## WAP four-disulfide core domain protein 12 (WFDC12), Homo sapiens [Q8WWY7]

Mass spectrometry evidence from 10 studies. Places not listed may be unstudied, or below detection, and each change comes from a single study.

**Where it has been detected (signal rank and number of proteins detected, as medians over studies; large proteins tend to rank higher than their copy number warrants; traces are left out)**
  sweat; rank 56 of 920 (2 studies, 54 to 58)
  epidermis of skin equivalent; rank 750 of 3700 (1 study)
  stratum corneum; rank 1200 of 3500 (1 study)
  ocular surface; rank 1000 of 1600 (1 study)
  uterine fluid; rank 1600 of 2400 (1 study)
  Purkinje cells; rank 2000 of 3400 (1 study)
  head and neck squamous cell carcinoma tumor; rank 4900 of 9200 (1 study)

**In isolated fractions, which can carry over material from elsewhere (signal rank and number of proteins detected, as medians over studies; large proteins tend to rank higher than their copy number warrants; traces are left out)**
  MCF7 cells, extracellular vesicles; rank 450 of 2600 (1 study)

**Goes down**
  full-thickness skin biopsies from leg wounds of healthy older adults; 2 days after wounding vs 1 day after wounding: 1.9-fold (n=14)
  full-thickness skin biopsies from leg wounds of healthy older adults; 7 days after wounding vs 1 day after wounding: 1.5-fold (n=14)